ARK2-GFP co-immunoprecipitation from activated Plasmodium berghei male gametocytes

Aurora-related kinase 2 (ARK2) is one of three divergent Aurora-family kinases in malaria parasites. Aurora kinases coordinate chromosome segregation. Male gametocytes of the rodent parasite Plasmodium berghei, activated for one minute, were briefly crosslinked with formaldehyde. GFP-tagged ARK2 was then pulled down on anti-GFP beads, and the co-purifying proteins were compared with a pull-down from parasites expressing GFP alone; at one minute after activation the first spindle of the rapid male mitoses is forming.

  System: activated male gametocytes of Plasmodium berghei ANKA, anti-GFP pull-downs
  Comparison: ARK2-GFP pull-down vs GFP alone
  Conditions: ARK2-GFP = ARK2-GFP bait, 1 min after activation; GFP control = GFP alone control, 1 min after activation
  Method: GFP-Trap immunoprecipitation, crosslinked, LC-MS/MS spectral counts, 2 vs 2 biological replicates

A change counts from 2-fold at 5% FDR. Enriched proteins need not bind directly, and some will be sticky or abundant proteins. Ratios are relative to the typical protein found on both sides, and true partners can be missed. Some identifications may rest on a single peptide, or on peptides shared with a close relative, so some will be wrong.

Of 1074 proteins tested, 4 were enriched.

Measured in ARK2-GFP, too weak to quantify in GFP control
  PBANKA_0407400, serine/threonine protein kinase, putative: 2/2 replicates
  PBANKA_1038200, nuclear formin-like protein MISFIT: 2/2 replicates
  PBANKA_1102900, conserved Plasmodium protein, unknown function: 2/2 replicates
  PBANKA_0405600, microtubule-associated protein RP/EB family, putative: 2/2 replicates

Beyond the kinase itself, the proteins that stand out include EB1, the microtubule plus-end tracker, and the nuclear formin-like protein MISFIT, which points to a spindle-associated complex. Few proteins pass the threshold, so weaker or transient partners such as kinetochore components may be missed.